## Prothrombin (f2), Danio rerio

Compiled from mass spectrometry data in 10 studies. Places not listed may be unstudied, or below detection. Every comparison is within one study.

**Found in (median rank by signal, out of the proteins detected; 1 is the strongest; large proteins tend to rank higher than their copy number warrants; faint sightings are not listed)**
  sperm  no. 280 of 4700 (1 study)
  atrium  no. 390 of 5300 (1 study)
  eye  no. 460 of 2700 (1 study)
  ventricle  no. 680 of 5000 (1 study)
  embryo  no. 620 of 2700 (2 studies, 360 to 870)
  heart  no. 410 of 1200 (1 study)
  heart atrium  no. 460 of 830 (1 study)
  liver  no. 1300 of 5200 (1 study)
  testis  no. 620 of 1100 (1 study)
  larval trunk  no. 3100 of 5700 (1 study)